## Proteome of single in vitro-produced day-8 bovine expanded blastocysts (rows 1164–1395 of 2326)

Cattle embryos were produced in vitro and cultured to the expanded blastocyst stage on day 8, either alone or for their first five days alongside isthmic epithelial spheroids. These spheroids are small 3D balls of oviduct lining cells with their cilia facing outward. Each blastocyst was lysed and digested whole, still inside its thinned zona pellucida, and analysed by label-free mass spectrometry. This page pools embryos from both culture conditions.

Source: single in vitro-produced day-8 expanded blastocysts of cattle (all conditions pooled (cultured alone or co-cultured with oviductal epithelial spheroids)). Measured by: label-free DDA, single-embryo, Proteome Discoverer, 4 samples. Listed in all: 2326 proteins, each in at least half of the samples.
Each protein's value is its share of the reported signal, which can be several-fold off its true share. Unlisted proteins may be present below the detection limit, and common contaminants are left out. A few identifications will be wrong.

rank	gene	protein_name	abundance (ppm)	seen_in
1164	TPD52L2	submitted name: TPD52 like 2	38	4/4
1165	POLR2H	DNA-directed RNA polymerases I, II, and III subunit RPABC3	38	4/4
1166	SF3B5	Splicing factor 3B subunit 5	38	4/4
1167	GLRX3	Glutaredoxin-3	38	4/4
1168	SRP72	Signal recognition particle subunit SRP72	38	4/4
1169	SERPINE2	Glia-derived nexin	38	4/4
1170	MMUT	Methylmalonyl-CoA mutase, mitochondrial	38	4/4
1171	RAP1A	Ras-related protein Rap-1A	38	4/4
1172	RRM1	Ribonucleoside-diphosphate reductase	38	4/4
1173	NME1	Nucleoside diphosphate kinase	38	3/4
1174	FKBP1A	Peptidyl-prolyl cis-trans isomerase FKBP1A	38	4/4
1175	ACP1	Low molecular weight phosphotyrosine protein phosphatase	37	4/4
1176	PDCD10	Programmed cell death protein 10	37	4/4
1177	CYB5R1	NADH-cytochrome b5 reductase	37	3/4
1178	TNKS1BP1	submitted name: Tankyrase 1 binding protein 1	37	4/4
1179	LYPLA1	Acyl-protein thioesterase 1	37	4/4
1180	HEATR1	HEAT repeat-containing protein 1	37	4/4
1181	GART	Trifunctional purine biosynthetic protein adenosine-3	37	3/4
1182	LSM8	U6 snRNA-associated Sm-like protein LSm8	37	4/4
1183	KPNA6	Importin subunit alpha-7	37	4/4
1184	NOLA1	H/ACA ribonucleoprotein complex subunit	37	4/4
1185	UBQLN1	submitted name: Retina ubiquilin	36	4/4
1186	NUDT5	ADP-sugar pyrophosphatase	36	4/4
1187	GPS1	COP9 signalosome complex subunit 1	36	4/4
1188	PNPT1	Polyribonucleotide nucleotidyltransferase 1, mitochondrial	36	4/4
1189	FLII	Protein flightless-1 homolog	36	3/4
1190	DHCR7	7-dehydrocholesterol reductase	36	4/4
1191	ARL1	ADP-ribosylation factor-like protein 1	36	4/4
1192	PGRMC1	Membrane-associated progesterone receptor component 1	36	4/4
1193	CHMP4B	submitted name: CHMP4B protein	36	4/4
1194	HM13	submitted name: Histocompatibility minor 13	36	4/4
1195	DPYSL2	Dihydropyrimidinase-related protein 2	35	4/4
1196	STUB1	E3 ubiquitin-protein ligase CHIP	35	4/4
1197	GNAI3	submitted name: Guanine nucleotide binding protein (G protein), alpha inhibiting activity polypeptide 3	35	4/4
1198	GBA1	Glucosylceramidase	35	4/4
1199	SLC44A2	Choline transporter-like protein	35	4/4
1200	GFM1	Elongation factor G, mitochondrial	35	4/4
1201	ACTL6A	Actin-like protein 6A	35	4/4
1202	ANKRD17	Ankyrin repeat domain-containing protein 17	35	3/4
1203	STAT3	Signal transducer and activator of transcription 3	35	4/4
1204	WDR12	Ribosome biogenesis protein WDR12	35	4/4
1205	NIFK	submitted name: Nucleolar protein interacting with the FHA domain of MKI67	35	4/4
1206	DDX6	Probable ATP-dependent RNA helicase DDX6	35	4/4
1207	MGST3	Glutathione S-transferase 3, mitochondrial	35	4/4
1208	EPB41L5	Band 4.1-like protein 5	35	4/4
1209	KDM1A	Lysine-specific histone demethylase	34	4/4
1210	LOC516378	alkaline phosphatase	34	4/4
1211	RALA	small monomeric GTPase	34	4/4
1212	TLN1	submitted name: Talin 1	34	4/4
1213	KIF23	Kinesin-like protein	34	4/4
1214	SF1	Splicing factor 1	34	4/4
1215	SMS	Spermine synthase	34	4/4
1216	RIOX1	Ribosomal oxygenase 1	34	2/4
1217	SMC2	Structural maintenance of chromosomes protein	34	4/4
1218	CAPN1	Calpain-1 catalytic subunit	34	4/4
1219	SQOR	Sulfide:quinone oxidoreductase, mitochondrial	34	4/4
1220	CTH	Cystathionine gamma-lyase	34	2/4
1221	DBT	Dihydrolipoamide acetyltransferase component of pyruvate dehydrogenase complex	34	4/4
1222	PSMB3	Proteasome subunit beta	34	4/4
1223	KGD4	Alpha-ketoglutarate dehydrogenase component 4	34	4/4
1224	LARP7	La-related protein 7	33	4/4
1225	PSMD14	26S proteasome non-ATPase regulatory subunit 14	33	4/4
1226	SAMHD1	Deoxynucleoside triphosphate triphosphohydrolase SAMHD1	33	3/4
1227	PPP2CB	Serine/threonine-protein phosphatase	33	2/4
1228	Q3ZC78	UPF0729 protein C18orf32 homolog	33	4/4
1229	SEC63	Translocation protein SEC63 homolog	33	3/4
1230	POR	NADPH--cytochrome P450 reductase	33	3/4
1231	CASP6	Caspase-6	33	4/4
1232	SRSF4	submitted name: Serine and arginine rich splicing factor 4	33	4/4
1233	PREP	Prolyl endopeptidase	33	2/4
1234	PTGR2	Prostaglandin reductase 2	32	3/4
1235	PPP1CB	Serine/threonine-protein phosphatase	32	3/4
1236	TES	Testin	32	3/4
1237	PLA2G15	Lysosomal phospholipase A and acyltransferase	32	2/4
1238	ASL	Argininosuccinate lyase	32	2/4
1239	ZC3H15	Zinc finger CCCH domain-containing protein 15	32	4/4
1240	BLVRA	Biliverdin reductase A	32	4/4
1241	WBP2	submitted name: WW domain binding protein 2	32	3/4
1242	PWP2	Periodic tryptophan protein 2 homolog	32	3/4
1243	LIN7C	Protein lin-7 homolog	32	3/4
1244	LUC7L3	Luc7-like protein	32	4/4
1245	IDH2	Isocitrate dehydrogenase [NADP], mitochondrial	32	4/4
1246	TUBB3	Tubulin beta chain	32	4/4
1247	MARCKS	Myristoylated alanine-rich C-kinase substrate	32	4/4
1248	BZW2	eIF5-mimic protein 1	31	4/4
1249	DNAJC7	DnaJ homolog subfamily C member 7	31	4/4
1250	CSNK1A1	Casein kinase I isoform alpha	31	3/4
1251	YME1L1	ATP-dependent zinc metalloprotease YME1L1	31	3/4
1252	SYNGR1	submitted name: Synaptogyrin 1	31	4/4
1253	PPP1R12A	Protein phosphatase 1 regulatory subunit	31	4/4
1254	ANP32E	Acidic leucine-rich nuclear phosphoprotein 32 family member	31	4/4
1255	JAGN1	Protein jagunal homolog 1	31	4/4
1256	ACTC1	Actin, alpha cardiac muscle 1	31	3/4
1257	SFXN4	submitted name: Sideroflexin 4	31	4/4
1258	SSR3	submitted name: Signal sequence receptor subunit 3	31	3/4
1259	A0A3Q1M3F3	Heterogeneous nuclear ribonucleoproteins A2/B1	30	4/4
1260	ATP6AP2	Renin receptor	30	4/4
1261	IST1	IST1 homolog	30	4/4
1262	AP1B1	AP complex subunit beta	30	4/4
1263	PSMB5	Proteasome subunit beta type-5	30	4/4
1264	TSN	Translin	30	3/4
1265	STOM	submitted name: STOM protein	30	4/4
1266	GTPBP4	Nucleolar GTP-binding protein 1	30	4/4
1267	AFDN	Afadin	30	4/4
1268	SOAT1	submitted name: Sterol O-acyltransferase 1	30	4/4
1269	CPT2	Carnitine O-palmitoyltransferase 2, mitochondrial	30	3/4
1270	ANXA4	Annexin	30	4/4
1271	IDE	Insulin-degrading enzyme	30	3/4
1272	SERPINF1	submitted name: Serpin family F member 1	30	3/4
1273	NUCKS1	submitted name: Nuclear casein kinase and cyclin dependent kinase substrate 1	30	4/4
1274	PPM1G	Protein phosphatase 1G	30	3/4
1275	RAB2B	submitted name: RAB2B, member RAS onco family	30	4/4
1276	MTRES1	submitted name: Mitochondrial transcription rescue factor 1	30	3/4
1277	TCERG1	Transcription elongation regulator 1	30	4/4
1278	S100A5	Protein S100	30	3/4
1279	MRTO4	mRNA turnover protein 4 homolog	30	4/4
1280	DNAJC9	DnaJ homolog subfamily C member 9	30	4/4
1281	PTDSS2	Phosphatidylserine synthase	30	4/4
1282	SRRM1	Serine/arginine repetitive matrix protein 1	30	4/4
1283	MTCH2	Mitochondrial carrier homolog 2	30	4/4
1284	ACOT7	palmitoyl-CoA hydrolase	29	4/4
1285	ACADVL	Very long-chain specific acyl-CoA dehydrogenase, mitochondrial	29	4/4
1286	ATP1B1	Sodium/potassium-transporting ATPase subunit beta	29	4/4
1287	SNX12	submitted name: Sorting nexin 12	29	4/4
1288	OCLN	Occludin	29	4/4
1289	VKORC1L1	submitted name: Vitamin K epoxide reductase complex subunit 1 like 1	29	4/4
1290	SMCHD1	Structural maintenance of chromosomes flexible hinge domain-containing protein 1	29	3/4
1291	A0AAA9TYX6	Signal recognition particle receptor subunit beta	29	3/4
1292	EMG1	18S rRNA (pseudouridine(1248)-N1)-methyltransferase	28	4/4
1293	GALE	UDP-N-acetylglucosamine 4-epimerase	28	4/4
1294	ALAD	Delta-aminolevulinic acid dehydratase	28	4/4
1295	GABARAPL2	Gamma-aminobutyric acid receptor-associated protein-like 2	28	4/4
1296	IFI30	Gamma-interferon-inducible lysosomal thiol reductase	28	4/4
1297	ARFGAP3	ADP-ribosylation factor GTPase-activating protein 3	28	4/4
1298	ELAVL1	ELAV-like protein	28	4/4
1299	CTNNBL1	Beta-catenin-like protein 1	28	4/4
1300	RAB21	Ras-related protein Rab-21	28	4/4
1301	SRPRB	Signal recognition particle receptor subunit beta	28	2/4
1302	SDCBP	submitted name: Syndecan binding protein	28	4/4
1303	MAPK1	Mitogen-activated protein kinase	28	3/4
1304	PCBD1	Pterin-4-alpha-carbinolamine dehydratase	28	3/4
1305	LOC100298064	Ig-like domain-containing protein	27	4/4
1306	NDUFB11	NADH dehydrogenase [ubiquinone] 1 beta subcomplex subunit 11, mitochondrial	27	4/4
1307	GPD2	Glycerol-3-phosphate dehydrogenase	27	3/4
1308	FKBP8	peptidylprolyl isomerase	27	4/4
1309	UBE2I	SUMO-conjugating enzyme UBC9	27	4/4
1310	DDX19B	RNA helicase	27	4/4
1311	CDC42	Cell division control protein 42 homolog	27	3/4
1312	SNRPE	Small nuclear ribonucleoprotein E	27	3/4
1313	DDX42	submitted name: DEAD-box helicase 42	27	4/4
1314	PPP1CC	Serine/threonine-protein phosphatase	27	4/4
1315	STXBP2	Syntaxin-binding protein 1	27	3/4
1316	PICALM	submitted name: Phosphatidylinositol binding clathrin assembly protein	27	4/4
1317	KIF12	Protein AMBP	27	4/4
1318	WDR77	Methylosome protein WDR77	27	4/4
1319	PHOSPHO1	Phosphoethanolamine/phosphocholine phosphatase	27	3/4
1320	EMC1	ER membrane protein complex subunit 1	27	4/4
1321	SLIRP	SRA stem-loop-interacting RNA-binding protein, mitochondrial	27	3/4
1322	AGT	Angiotensinogen	27	4/4
1323	RPL36A	60S ribosomal protein L36a	27	4/4
1324	GMPS	GMP synthase [glutamine-hydrolyzing]	27	4/4
1325	NUCB2	submitted name: Nucleobindin 2	27	3/4
1326	PSMB2	Proteasome subunit beta type-2	27	4/4
1327	IVD	Isovaleryl-CoA dehydrogenase, mitochondrial	27	3/4
1328	ABHD12	Lysophosphatidylserine lipase ABHD12	27	4/4
1329	BCAM	Basal cell adhesion molecule	27	3/4
1330	NCLN	BOS complex subunit NCLN	27	4/4
1331	SRP68	Signal recognition particle subunit SRP68	26	4/4
1332	HMGB3	High mobility group protein B3	26	4/4
1333	LSM4	U6 snRNA-associated Sm-like protein LSm4	26	4/4
1334	DPP3	Dipeptidyl peptidase 3	26	2/4
1335	ARL10	submitted name: ADP ribosylation factor like GTPase 10	26	4/4
1336	CYB5B	submitted name: Cytochrome b5 type B	26	4/4
1337	DNAJC11	DnaJ homolog subfamily C member 11	26	3/4
1338	GALNT1	Polypeptide N-acetylgalactosaminyltransferase 1	26	4/4
1339	ZRANB2	Zinc finger Ran-binding domain-containing protein 2	26	4/4
1340	AGPAT5	submitted name: 1-acylglycerol-3-phosphate O-acyltransferase 5	26	3/4
1341	TSPAN7	Tetraspanin	26	4/4
1342	G3N288	Large ribosomal subunit protein uL22	26	2/4
1343	E1BJ20	Elongin-B	26	4/4
1344	SKIC8	Superkiller complex protein 8	26	4/4
1345	NMT1	Glycylpeptide N-tetradecanoyltransferase 1	26	4/4
1346	CTSL	submitted name: Cathepsin L	25	3/4
1347	RAP2B	Ras-related protein Rap-2	25	4/4
1348	SPTLC2	serine C-palmitoyltransferase	25	3/4
1349	TXNDC17	Thioredoxin domain-containing protein 17	25	3/4
1350	BLMH	Bleomycin hydrolase	25	4/4
1351	REEP5	Receptor expression-enhancing protein	25	4/4
1352	CCDC47	PAT complex subunit CCDC47	25	3/4
1353	PPP6C	Serine/threonine-protein phosphatase	25	2/4
1354	ATP6V1D	V-type proton ATPase subunit D	25	4/4
1355	ATAD1	Outer mitochondrial transmembrane helix translocase	25	3/4
1356	MYO1E	submitted name: Myosin IE	25	3/4
1357	PAK1	Serine/threonine-protein kinase PAK 1	25	3/4
1358	EPM2AIP1	submitted name: EPM2A interacting protein 1	25	3/4
1359	AGFG1	Arf-GAP domain and FG repeat-containing protein 1	25	2/4
1360	DSC2	submitted name: Desmocollin 2	25	3/4
1361	CTSH	Pro-cathepsin H	25	4/4
1362	PPIE	Peptidyl-prolyl cis-trans isomerase E	24	4/4
1363	ADAM10	Disintegrin and metalloproteinase domain-containing protein 10	24	4/4
1364	SLC12A4	submitted name: Solute carrier family 12 member 4	24	4/4
1365	AP1G1	AP-1 complex subunit gamma	24	4/4
1366	PPME1	Protein phosphatase methylesterase 1	24	4/4
1367	PSMB4	Proteasome subunit beta type-4	24	4/4
1368	AASDHPPT	L-aminoadipate-semialdehyde dehydrogenase-phosphopantetheinyl transferase	24	3/4
1369	CYB5A	Cytochrome b5	24	3/4
1370	SART3	submitted name: Spliceosome associated factor 3, U4/U6 recycling protein	24	4/4
1371	RNPS1	RNA-binding protein with serine-rich domain 1	24	3/4
1372	SPTBN1	Spectrin beta chain	24	4/4
1373	RIDA	2-iminobutanoate/2-iminopropanoate deaminase	24	3/4
1374	NSUN2	tRNA (cytosine(34)-C(5))-methyltransferase	24	4/4
1375	NDUFB6	NADH dehydrogenase [ubiquinone] 1 beta subcomplex subunit 6	24	3/4
1376	HIBCH	3-hydroxyisobutyryl-CoA hydrolase	24	3/4
1377	EMC7	Endoplasmic reticulum membrane protein complex subunit 7	24	4/4
1378	PTRH2	Peptidyl-tRNA hydrolase 2, mitochondrial	24	4/4
1379	NUP62	Nuclear pore glycoprotein p62	24	4/4
1380	COPE	Coatomer subunit epsilon	24	3/4
1381	LRRC47	submitted name: Leucine rich repeat containing 47	24	3/4
1382	KIF2C	Kinesin-like protein	24	4/4
1383	NUP160	submitted name: NUP160 protein	24	4/4
1384	CLUH	Clustered mitochondria protein homolog	23	4/4
1385	HMGB2	High mobility group protein B2	23	4/4
1386	EML2	submitted name: EMAP like 2	23	4/4
1387	AGPAT4	1-acyl-sn-glycerol-3-phosphate acyltransferase delta	23	3/4
1388	SMC1A	Structural maintenance of chromosomes protein	23	4/4
1389	NDUFS4	NADH dehydrogenase [ubiquinone] iron-sulfur protein 4, mitochondrial	23	4/4
1390	MKI67	submitted name: Marker of proliferation Ki-67	23	3/4
1391	ALDOC	Fructose-bisphosphate aldolase	23	4/4
1392	SAP18	Histone deacetylase complex subunit SAP18	23	3/4
1393	WDR5	submitted name: WD repeat domain 5	23	4/4
1394	LOC101906178	NADH dehydrogenase [ubiquinone] 1 alpha subcomplex subunit 12	23	3/4
1395	LSM12	Protein LSM12	23	4/4